## Saccharomyces cerevisiae ECM19, Protein ECM19

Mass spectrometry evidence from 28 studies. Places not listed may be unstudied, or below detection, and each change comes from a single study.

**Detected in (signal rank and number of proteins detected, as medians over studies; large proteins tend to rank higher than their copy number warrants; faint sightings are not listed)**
  colonies | #900 of 2500 (1 study)
  cultured cells | #1700 of 3800 (19 studies, middle half 1400 to 2300)

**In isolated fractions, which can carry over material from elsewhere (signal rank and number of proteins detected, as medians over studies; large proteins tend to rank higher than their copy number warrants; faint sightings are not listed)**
  cultured cells, mitochondria | #320 of 2700 (4 studies, 230 to 760)
  cultured cells, nucleus | #560 of 3300 (1 study)

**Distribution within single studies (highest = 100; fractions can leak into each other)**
  fractions of cultured cells: 30 kDa filter retentate 100, 100 kDa filter retentate 80, 50 kDa filter retentate 42
  fractions of cultured cells: 3,000 g pellet 100, 1,000 g pellet 93, 6,000 g pellet 28, 12,000 g pellet 4

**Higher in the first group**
  glycerol-evolved clones vs parental strain, grown in the glycerol evolution medium [diploid wine yeast Saccharomyces cerevisiae cultures grown in the glycerol evolution medium (glycerol, phenylalanine, threonine)]: 3.5× (n=3)
  oleate vs glucose as carbon source [whole cells of Saccharomyces cerevisiae strain BY4741]: 2.5× (n=4)

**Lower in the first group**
  nitrogen limitation (C/N 30) vs carbon limitation [Saccharomyces cerevisiae chemostat cultures at dilution rate 0.2 per hour]: 1.8× (n=2)
  nitrogen limitation (C/N 50) vs carbon limitation [Saccharomyces cerevisiae chemostat cultures at dilution rate 0.2 per hour]: 2.6× (n=2)
  nitrogen limitation (C/N 115) vs carbon limitation [Saccharomyces cerevisiae chemostat cultures at dilution rate 0.2 per hour]: 3.6× (n=2)
  2 h recovery vs YPE growth, wild type [Saccharomyces cerevisiae cells]: 2× (n=3)
  5 h vs 0 h in sporulation medium [diploid SK1 budding yeast cells]: 1.9× (n=3)
  10 h vs 0 h in sporulation medium [diploid SK1 budding yeast cells]: 2.4× (n=3)
  desiccated and rehydrated soluble fraction vs total lysate [clarified lysate of Saccharomyces cerevisiae BY4742 cells from log-phase culture]: 2.4× (n=3)

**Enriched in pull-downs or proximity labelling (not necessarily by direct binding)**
  Psd1-His vs untagged wild type [Psd1-His containing complexes from mitochondria of Saccharomyces cerevisiae]: 4.8× (n=4)